# MAF1, Repressor of RNA polymerase III transcription MAF1 in Saccharomyces cerevisiae

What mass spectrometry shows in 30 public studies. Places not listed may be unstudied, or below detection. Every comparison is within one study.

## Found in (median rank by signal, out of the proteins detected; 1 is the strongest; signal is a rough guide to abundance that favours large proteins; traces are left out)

meiotic cells	no. 1700 of 2600 (1 study)
cultured cells	no. 2100 of 3800 (24 studies, middle half 1600 to 2400)

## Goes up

tunicamycin (4 h) vs untreated, in wild-type Saccharomyces cerevisiae cells grown in SCD medium: 1.7-fold (n=4)

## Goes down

ubc4 deletion vs wild type, in exponentially growing Saccharomyces cerevisiae W303 cells in YEPD medium at 25 °C: 1.3-fold (n=3)
pho81 deletion vs wild type, both under phosphate starvation, in Saccharomyces cerevisiae W303-derived yeast cells: 2.9-fold (n=3)
atg13 pho81 double deletion vs wild type, both under phosphate starvation, in Saccharomyces cerevisiae W303-derived yeast cells: 2.8-fold (n=3)

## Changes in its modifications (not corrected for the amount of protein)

S101 phosphorylation (P41910): starvation vs exponential growth, in Saccharomyces cerevisiae BY4741 cells: 1.9-fold lower (n=2)
S159 phosphorylation (P41910): rapamycin for 1 h vs untreated, in npr1 deletion cells, in Saccharomyces cerevisiae cells grown in synthetic dextrose complete medium: 2.3-fold higher (n=3)
S177 phosphorylation (P41910): nitrogen starvation vs exponential growth, wild type, in Saccharomyces cerevisiae wild-type cells grown in synthetic dextrose complete medium: 2-fold higher (n=6)
S177 phosphorylation (P41910): starvation vs exponential growth, in Saccharomyces cerevisiae BY4741 cells: 4.1-fold higher (n=2)
S178 phosphorylation (P41910): nitrogen starvation vs exponential growth, wild type, in Saccharomyces cerevisiae wild-type cells grown in synthetic dextrose complete medium: 2-fold higher (n=6)
S178 phosphorylation (P41910): starvation vs exponential growth, in Saccharomyces cerevisiae BY4741 cells: 5.3-fold higher (n=2)
S179 phosphorylation (P41910): rapamycin for 1 h vs untreated, in npr1 deletion cells, in Saccharomyces cerevisiae cells grown in synthetic dextrose complete medium: 2.4-fold higher (n=3)
S180 phosphorylation (P41910): rapamycin for 1 h vs untreated, in npr1 deletion cells, in Saccharomyces cerevisiae cells grown in synthetic dextrose complete medium: 2.1-fold higher (n=3)
S180 phosphorylation (P41910): starvation vs exponential growth, in Saccharomyces cerevisiae BY4741 cells: 11-fold higher (n=2)
S209 phosphorylation (P41910): rapamycin for 1 h vs untreated, in npr1 deletion cells, in Saccharomyces cerevisiae cells grown in synthetic dextrose complete medium: 1.7-fold lower (n=3)
S346 phosphorylation (P41910): 8 days of starvation vs exponential growth, both untreated, in Saccharomyces cerevisiae cells grown in SD medium: 2.5-fold higher (n=3)
S346 phosphorylation (P41910): starvation vs exponential growth, in Saccharomyces cerevisiae BY4741 cells: 1.6-fold higher (n=2)
S90 phosphorylation (P41910): rapamycin for 1 h vs untreated, in npr1 deletion cells, in Saccharomyces cerevisiae cells grown in synthetic dextrose complete medium: 4.4-fold lower (n=3)
S90 phosphorylation (P41910): 8 days of starvation vs exponential growth, both untreated, in Saccharomyces cerevisiae cells grown in SD medium: 2.7-fold lower (n=3)
S90 phosphorylation (P41910): heat shock vs exponential growth, both untreated, in Saccharomyces cerevisiae cells grown in SD medium: 3.1-fold lower (n=3)
S90 phosphorylation (P41910): nitrogen starvation vs exponential growth, wild type, in Saccharomyces cerevisiae wild-type cells grown in synthetic dextrose complete medium: 4-fold lower (n=6)